== Mroh2b – Maestro heat-like repeat-containing protein family member 2B, Mus musculus [Q7M6Y6] ==

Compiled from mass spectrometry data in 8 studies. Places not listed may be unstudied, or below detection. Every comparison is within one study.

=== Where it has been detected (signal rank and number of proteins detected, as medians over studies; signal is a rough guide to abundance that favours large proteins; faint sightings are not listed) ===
sperm | rank 310 of 4200 (3 studies, 84 to 350)
testis | rank 2900 of 5100 (2 studies, 950 to 4900)
cortical GFP-negative cells | rank 2900 of 4700 (1 study)

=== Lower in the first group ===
Mov10l1 conditional knockout vs littermate control — testes of adult mice — quantified only in Control (n=5)
NHWD870 (4 mg/kg, 3 weeks) vs untreated — testis of six-week-old male C57 mice — 1.5x (n=3)